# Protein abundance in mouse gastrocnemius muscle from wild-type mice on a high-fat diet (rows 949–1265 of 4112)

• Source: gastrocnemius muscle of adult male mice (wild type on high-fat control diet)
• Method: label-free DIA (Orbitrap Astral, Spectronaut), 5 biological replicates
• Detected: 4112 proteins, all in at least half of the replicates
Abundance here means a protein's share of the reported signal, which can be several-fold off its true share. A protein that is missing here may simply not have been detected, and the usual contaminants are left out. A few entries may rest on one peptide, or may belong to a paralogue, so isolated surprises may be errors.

rank	gene	protein	amount (ppm)
949	Camk2d	Calcium/calmodulin-dependent protein kinase type II subunit delta	31
950	Psmd9	26S proteasome non-ATPase regulatory subunit 9	31
951	Acadsb	Short/branched chain specific acyl-CoA dehydrogenase, mitochondrial	30
952	Lama4	Laminin subunit alpha-4	30
953	Serpinf1	Pigment epithelium-derived factor	30
954	Cpa3	Mast cell carboxypeptidase A	30
955	Eif2s2	Eukaryotic translation initiation factor 2 subunit 2	30
956	Psma6	Proteasome subunit alpha type-6	30
957	Nrap	Nebulin-related-anchoring protein	30
958	Rnf123	E3 ubiquitin-protein ligase RNF123	30
959	Emc7	Endoplasmic reticulum membrane protein complex subunit 7	30
960	Tfam	Transcription factor A, mitochondrial	30
961	Rpl36	Large ribosomal subunit protein eL36	30
962	Cab39	Calcium-binding protein 39	30
963	Lancl1	Glutathione S-transferase LANCL1	30
964	Aldh1a2	Retinal dehydrogenase 2	30
965	Tln1	Talin-1	30
966	Sptbn1	Spectrin beta chain, non-erythrocytic 1	30
967	Cops2	COP9 signalosome complex subunit 2	30
968	Npm1	Nucleophosmin	30
969	Rangap1	Ran GTPase-activating protein 1	30
970	Gpx1	Glutathione peroxidase 1	30
971	Dynlrb1	Dynein light chain roadblock-type 1	29
972	Blvra	Biliverdin reductase A	29
973	H2az1/H2az2	Histone H2A.Z	29
974	Nars1	Asparagine--tRNA ligase, cytoplasmic	29
975	Aars1	Alanine--tRNA ligase, cytoplasmic	29
976	Glod4	Glyoxalase domain-containing protein 4	29
977	Dpysl2	Dihydropyrimidinase-related protein 2	29
978	Rpl10	Large ribosomal subunit protein uL16	29
979	Acad8	Isobutyryl-CoA dehydrogenase, mitochondrial	29
980	Stbd1	Starch-binding domain-containing protein 1	29
981	Psmb3	Proteasome subunit beta type-3	29
982	Fahd2a	Oxaloacetate tautomerase Fahd2a, mitochondrial	29
983	Arl8b	ADP-ribosylation factor-like protein 8B	29
984	Psmb7	Proteasome subunit beta type-7	29
985	Tcp1	T-complex protein 1 subunit alpha	29
986	Cct5	T-complex protein 1 subunit epsilon	29
987	Fis1	Mitochondrial fission 1 protein	29
988	Strap	Serine-threonine kinase receptor-associated protein	29
989	Msrb3	Methionine-R-sulfoxide reductase B3, mitochondrial	29
990	Psmd7	26S proteasome non-ATPase regulatory subunit 7	29
991	Gphn	Gephyrin	29
992	Ahsa1	Activator of 90 kDa heat shock protein ATPase homolog 1	29
993	Snap23	Synaptosomal-associated protein 23	29
994	Hnrnpd	Heterogeneous nuclear ribonucleoprotein D0	28
995	Oxnad1	Oxidoreductase NAD-binding domain-containing protein 1	28
996	Myh9	Myosin-9	28
997	Mapk14	Mitogen-activated protein kinase 14	28
998	Pa2g4	Proliferation-associated protein 2G4	28
999	Prx	Periaxin	28
1000	Gtpbp8	GTP-binding protein 8	28
1001	Ddx1	ATP-dependent RNA helicase DDX1	28
1002	Ncl	Nucleolin	28
1003	Map2k4	Dual specificity mitogen-activated protein kinase kinase 4	28
1004	Eif4a3	Eukaryotic initiation factor 4A-III	28
1005	Hp	Haptoglobin	28
1006	Blvrb	Flavin reductase (NADPH)	28
1007	Ppa2	Inorganic pyrophosphatase 2, mitochondrial	28
1008	Tmed5	Transmembrane emp24 domain-containing protein 5	28
1009	Cct7	T-complex protein 1 subunit eta	28
1010	Rab5c	Ras-related protein Rab-5C	28
1011	Mtfp1	Mitochondrial fission process protein 1	28
1012	Dusp29	Dual specificity phosphatase 29	28
1013	Iars2	Isoleucine--tRNA ligase, mitochondrial	28
1014	Clmn	Calmin	28
1015	Sgcd	Delta-sarcoglycan	28
1016	Chchd2	Coiled-coil-helix-coiled-coil-helix domain-containing protein 2	28
1017	Gpt	Alanine aminotransferase 1	28
1018	Dync1i2	Cytoplasmic dynein 1 intermediate chain 2	27
1019	Sgpl1	Sphingosine-1-phosphate lyase 1	27
1020	Ide	Insulin-degrading enzyme	27
1021	Nploc4	Nuclear protein localization protein 4 homolog	27
1022	Pabpc4	Polyadenylate-binding protein	27
1023	Taco1	Translational activator of cytochrome c oxidase 1	27
1024	Edf1	Endothelial differentiation-related factor 1	27
1025	Gsr	Glutathione reductase, mitochondrial	27
1026	Opa1	Dynamin-like GTPase OPA1, mitochondrial	27
1027	Ipo5	Importin-5	27
1028	Auh	Methylglutaconyl-CoA hydratase, mitochondrial	27
1029	Adhfe1	Hydroxyacid-oxoacid transhydrogenase, mitochondrial	27
1030	Bola1	BolA-like protein 1	27
1031	Sgcb	Beta-sarcoglycan	27
1032	Ehd4	EH domain-containing protein 4	27
1033	Nqo2	Ribosyldihydronicotinamide dehydrogenase [quinone]	26
1034	Isoc1	Isochorismatase domain-containing protein 1	26
1035	Aldh7a1	Alpha-aminoadipic semialdehyde dehydrogenase	26
1036	Rcsd1	CapZ-interacting protein	26
1037	Gng12	Guanine nucleotide-binding protein G(I)/G(S)/G(O) subunit gamma-12	26
1038	Ube2b	Ubiquitin-conjugating enzyme E2 B	26
1039	Slirp	SRA stem-loop-interacting RNA-binding protein, mitochondrial	26
1040	Atp2a3	Sarcoplasmic/endoplasmic reticulum calcium ATPase 3	26
1041	Rmdn1	Regulator of microtubule dynamics protein 1	26
1042	Atp5if1	ATPase inhibitor, mitochondrial	26
1043	Ywhaq	14-3-3 protein theta	26
1044	Psmd8	26S proteasome non-ATPase regulatory subunit 8	26
1045	Xirp1	Xin actin-binding repeat-containing protein 1	26
1046	Afg3l2	Mitochondrial inner membrane m-AAA protease component AFG3L2	26
1047	Palld	Palladin	26
1048	Rpl35	Large ribosomal subunit protein uL29	26
1049	Adk	Adenosine kinase	26
1050	Cops7a	COP9 signalosome complex subunit 7a	26
1051	Mapre3	Microtubule-associated protein RP/EB family member 3	26
1052	Clcn1	Chloride channel protein 1	26
1053	Rab1b	Ras-related protein Rab-1B	26
1054	Emd	Emerin	26
1055	Mccc1	Methylcrotonoyl-CoA carboxylase subunit alpha, mitochondrial	26
1056	Vamp2	Vesicle-associated membrane protein 2	26
1057	Chchd10	Coiled-coil-helix-coiled-coil-helix domain containing 10	26
1058	Epdr1	Mammalian ependymin-related protein 1	26
1059	Crip2	Cysteine-rich protein 2	26
1060	Tkt	Transketolase	26
1061	Prxl2a	Peroxiredoxin-like 2A	26
1062	Itga7	Integrin alpha-7	26
1063	Mapk1	Mitogen-activated protein kinase 1	25
1064	Rpl21	Large ribosomal subunit protein eL21	25
1065	Lonp1	Lon protease homolog, mitochondrial	25
1066	Tbc1d9b	TBC1 domain family member 9B	25
1067	Armc3	Armadillo repeat-containing protein 3	25
1068	Cyb5a	Cytochrome b5	25
1069	Actr1b	Beta-centractin	25
1070	Sccpdh	Saccharopine dehydrogenase-like oxidoreductase	25
1071	Smyd2	N-lysine methyltransferase SMYD2	25
1072	Prkaa2	5'-AMP-activated protein kinase catalytic subunit alpha-2	25
1073	Prune1	Exopolyphosphatase PRUNE1	25
1074	Rps25	Small ribosomal subunit protein eS25	25
1075	Marcks	Myristoylated alanine-rich C-kinase substrate	25
1076	Psmd14	26S proteasome non-ATPase regulatory subunit 14	25
1077	Mdfic2	Gene model 765, (NCBI)	25
1078	Rplp1	Large ribosomal subunit protein P1	25
1079	Hsdl2	Hydroxysteroid dehydrogenase-like protein 2	25
1080	Hdgf	Hepatoma-derived growth factor	25
1081	Hrg	Histidine-rich glycoprotein	25
1082	Col4a2	Collagen alpha-2(IV) chain	25
1083	Ddost	Dolichyl-diphosphooligosaccharide--protein glycosyltransferase 48 kDa subunit	25
1084	Anxa3	Annexin A3	25
1085	Rab5b	Ras-related protein Rab-5B	25
1086	Ppp1r2	Protein phosphatase inhibitor 2	25
1087	Gstk1	Glutathione S-transferase kappa 1	25
1088	Hint2	Adenosine 5'-monophosphoramidase HINT2	25
1089	Lnpk	Endoplasmic reticulum junction formation protein lunapark	25
1090	Kpna1	Importin subunit alpha-5	24
1091	Tst	Thiosulfate sulfurtransferase	24
1092	Sars1	Serine--tRNA ligase, cytoplasmic	24
1093	Wars1	Tryptophan--tRNA ligase, cytoplasmic	24
1094	Nid2	Nidogen-2	24
1095	Phospho1	Phosphoethanolamine/phosphocholine phosphatase	24
1096	Cnbp	CCHC-type zinc finger nucleic acid binding protein	24
1097	Ociad2	OCIA domain-containing protein 2	24
1098	Ppp1r12b	Protein phosphatase 1 regulatory subunit 12B	24
1099	Coro6	Coronin-6	24
1100	Dctn1	Dynactin subunit 1	24
1101	Epm2a	Laforin	24
1102	Aldh1a1	Aldehyde dehydrogenase 1A1	24
1103	Czib	CXXC motif containing zinc binding protein	24
1104	Abcf2	ATP-binding cassette sub-family F member 2	24
1105	Akr1a1	Aldo-keto reductase family 1 member A1	24
1106	Ociad1	OCIA domain-containing protein 1	24
1107	Cox17	Cytochrome c oxidase copper chaperone	24
1108	Arpc4	Actin-related protein 2/3 complex subunit 4	24
1109	Cops3	COP9 signalosome complex subunit 3	24
1110	Ighg1	Ig gamma-1 chain C region, membrane-bound form	24
1111	Gps1	COP9 signalosome complex subunit 1	24
1112	Hsd17b4	Peroxisomal multifunctional enzyme type 2	24
1113	Psmb5	Proteasome subunit beta type-5	24
1114	Abca2	ATP-binding cassette sub-family A member 2	24
1115	Cept1	Choline/ethanolaminephosphotransferase 1	24
1116	Fus	RNA-binding protein FUS	24
1117	Uggt1	UDP-glucose:glycoprotein glucosyltransferase 1	23
1118	Rtcb	RNA-splicing ligase RtcB homolog	23
1119	Fau	Ubiquitin-like FUBI-ribosomal protein eS30 fusion protein	23
1120	Lrpap1	Alpha-2-macroglobulin receptor-associated protein	23
1121	Lcmt1	Leucine carboxyl methyltransferase 1	23
1122	Thop1	Thimet oligopeptidase	23
1123	Mettl26	Methyltransferase-like 26	23
1124	Snd1	Staphylococcal nuclease domain-containing protein 1	23
1125	Mrps16	Small ribosomal subunit protein bS16m	23
1126	Capg	Macrophage-capping protein	23
1127	Eif4e	Eukaryotic translation initiation factor 4E	23
1128	Ppif	Peptidyl-prolyl cis-trans isomerase F, mitochondrial	23
1129	Sptan1	Spectrin alpha chain, non-erythrocytic 1	23
1130	Ctnna1	Catenin alpha-1	23
1131	Dnajb4	DnaJ homolog subfamily B member 4	23
1132	Pmm2	Phosphomannomutase 2	23
1133	Gpc1	Glypican-1	23
1134	Tnxb	Tenascin XB	23
1135	Pdap1	28 kDa heat- and acid-stable phosphoprotein	23
1136	Kars1	Lysine--tRNA ligase	23
1137	Lypla2	Acyl-protein thioesterase 2	23
1138	Rpl34	Large ribosomal subunit protein eL34	23
1139	Ppp2cb	Serine/threonine-protein phosphatase 2A catalytic subunit beta isoform	23
1140	Ubxn1	UBX domain-containing protein 1	23
1141	Eif3a	Eukaryotic translation initiation factor 3 subunit A	23
1142	Szt2	KICSTOR complex protein SZT2	23
1143	Comt	Catechol O-methyltransferase	23
1144	Ssbp1	Single-stranded DNA-binding protein, mitochondrial	23
1145	C3	Complement C3	23
1146	Stat5b	Signal transducer and activator of transcription 5B	23
1147	Coq3	Ubiquinone biosynthesis O-methyltransferase, mitochondrial	23
1148	Sumo2	Small ubiquitin-related modifier 2	23
1149	Arpc5l	Actin-related protein 2/3 complex subunit 5-like protein	23
1150	Cops6	COP9 signalosome complex subunit 6	23
1151	Fbxo40	F-box only protein 40	23
1152	Limch1	LIM and calponin homology domains-containing protein 1	23
1153	Vars1	Valine--tRNA ligase	23
1154	Ftl1	Ferritin light chain 1	23
1155	Ilk	Scaffold protein ILK	23
1156	Cst3	Cystatin-C	23
1157	Sfxn3	Sideroflexin-3	23
1158	RTRAF	RNA transcription, translation and transport factor protein	22
1159	Tmem14c	Transmembrane protein 14C	22
1160	Memo1	Protein MEMO1	22
1161	Isca1	Iron-sulfur cluster assembly 1 homolog, mitochondrial	22
1162	Dync1li1	Cytoplasmic dynein 1 light intermediate chain 1	22
1163	Sncg	Gamma-synuclein	22
1164	Rpl19	Large ribosomal subunit protein eL19	22
1165	Cbr4	3-oxoacyl-[acyl-carrier-protein] reductase	22
1166	Rpl24	Large ribosomal subunit protein eL24	22
1167	Txlnb	Beta-taxilin	22
1168	Srprb	Signal recognition particle receptor subunit beta	22
1169	Cald1	Caldesmon 1	22
1170	Tmem38b	Trimeric intracellular cation channel type B	22
1171	Eif2s3y	Eukaryotic translation initiation factor 2 subunit 3, Y-linked	22
1172	Rbm3	RNA-binding protein 3	22
1173	Denr	Density-regulated protein	22
1174	Amd2/Amd1	S-adenosylmethionine decarboxylase proenzyme 2	22
1175	Psme1	Proteasome activator complex subunit 1	22
1176	Cops8	COP9 signalosome complex subunit 8	22
1177	Mtarc2	Mitochondrial amidoxime reducing component 2	22
1178	Mapre1	Microtubule-associated protein RP/EB family member 1	22
1179	Mlip	Muscular LMNA-interacting protein	22
1180	Ktn1	Kinectin	22
1181	Psmd12	26S proteasome non-ATPase regulatory subunit 12	22
1182	Tor1aip1	Torsin-1A-interacting protein 1	22
1183	Tpp2	Tripeptidyl-peptidase 2	22
1184	Suox	Sulfite oxidase, mitochondrial	22
1185	Nrip1	Nuclear receptor-interacting protein 1	22
1186	Rpl18a	Large ribosomal subunit protein eL20	22
1187	Rpl39	Large ribosomal subunit protein eL39	22
1188	Snrpe	Small nuclear ribonucleoprotein E	22
1189	Ppm1a	Protein phosphatase 1A	22
1190	Pfdn2	Prefoldin subunit 2	21
1191	Rab11b	Ras-related protein Rab-11B	21
1192	Get3	ATPase GET3	21
1193	Alad	Delta-aminolevulinic acid dehydratase	21
1194	Myh10	Myosin-10	21
1195	Map3k20	Mitogen-activated protein kinase kinase kinase 20	21
1196	Rpn2	Dolichyl-diphosphooligosaccharide--protein glycosyltransferase subunit 2	21
1197	Chmp4b	Charged multivesicular body protein 4b	21
1198	Pfdn5	Prefoldin subunit 5	21
1199	Erp44	Endoplasmic reticulum resident protein 44	21
1200	Romo1	Reactive oxygen species modulator 1	21
1201	Rnpep	Aminopeptidase B	21
1202	Mlec	Malectin	21
1203	Psmd4	26S proteasome non-ATPase regulatory subunit 4	21
1204	Tpp1	Tripeptidyl-peptidase 1	21
1205	Sgta	Small glutamine-rich tetratricopeptide repeat-containing protein alpha	21
1206	Cbr2	Carbonyl reductase [NADPH] 2	21
1207	Cyrib	CYFIP-related Rac1 interactor B	21
1208	Vat1	Synaptic vesicle membrane protein VAT-1 homolog	21
1209	Cacng6	Voltage-dependent calcium channel gamma-6 subunit	21
1210	Slc27a1	Long-chain fatty acid transport protein 1	21
1211	Vamp5	Vesicle-associated membrane protein 5	21
1212	Abcb10	ATP-binding cassette sub-family B member 10, mitochondrial	21
1213	Nexn	Nexilin	21
1214	Cma1	Chymase	21
1215	Cul2	Cullin-2	21
1216	Tom1	Target of Myb1 membrane trafficking protein	21
1217	Tpm3-rs7	Tropomyosin 3, related sequence 7	21
1218	Ighm	Immunoglobulin heavy constant mu	21
1219	Sugt1	Protein SGT1 homolog	21
1220	Btf3l4	Transcription factor BTF3 homolog 4	21
1221	Ufc1	Ubiquitin-fold modifier-conjugating enzyme 1	21
1222	Iars1	Isoleucine--tRNA ligase, cytoplasmic	21
1223	Glul	Glutamine synthetase	21
1224	Erlin2	Erlin-2	21
1225	Eif4g3	Eukaryotic translation initiation factor 4 gamma 3	20
1226	Pon3	Serum paraoxonase/lactonase 3	20
1227	Oplah	5-oxoprolinase	20
1228	Pls3	Plastin-3	20
1229	Rab14	Ras-related protein Rab-14	20
1230	S100a4	Protein S100-A4	20
1231	Sirt5	NAD-dependent protein deacylase sirtuin-5, mitochondrial	20
1232	Mars1	Methionine--tRNA ligase, cytoplasmic	20
1233	Pdcd6ip	Programmed cell death 6-interacting protein	20
1234	Cd99	CD99 antigen	20
1235	Me3	NADP-dependent malic enzyme, mitochondrial	20
1236	Tmco1	Calcium load-activated calcium channel	20
1237	Lzic	Protein LZIC	20
1238	Fxr2	RNA-binding protein FXR2	20
1239	Akr1e2	1,5-anhydro-D-fructose reductase	20
1240	Farsa	Phenylalanine--tRNA ligase alpha subunit	20
1241	Rufy1	RUN and FYVE domain-containing protein 1	20
1242	Cnpy2	Protein canopy homolog 2	20
1243	Bpgm	Bisphosphoglycerate mutase	20
1244	Kyat1	Kynurenine--oxoglutarate transaminase 1	20
1245	Macroh2a1	Core histone macro-H2A.1	20
1246	Timm44	Mitochondrial import inner membrane translocase subunit TIM44	20
1247	Csrp1	Cysteine and glycine-rich protein 1	20
1248	Hars1	Histidine--tRNA ligase, cytoplasmic	20
1249	Prss3b	Serine protease 3B	20
1250	Septin7	Septin-7	20
1251	Plg	Plasminogen	20
1252	Hyou1	Hypoxia up-regulated protein 1	20
1253	Setd7	Histone-lysine N-methyltransferase SETD7	20
1254	Pkia	cAMP-dependent protein kinase inhibitor alpha	20
1255	Nptn	Neuroplastin	20
1256	Lmnb2	Lamin-B2	20
1257	Homer1	Homer protein homolog 1	20
1258	Kpna4	Importin subunit alpha-3	20
1259	Cisd2	CDGSH iron-sulfur domain-containing protein 2	20
1260	Acot9	Acyl-coenzyme A thioesterase 9, mitochondrial	20
1261	Tmem126a	Transmembrane protein 126A	20
1262	Isoc2a	Isochorismatase domain-containing protein 2A	19
1263	Mustn1	Musculoskeletal embryonic nuclear protein 1	19
1264	Rabggta	Geranylgeranyl transferase type-2 subunit alpha	19
1265	Aoc3	Amine oxidase [copper-containing] 3	19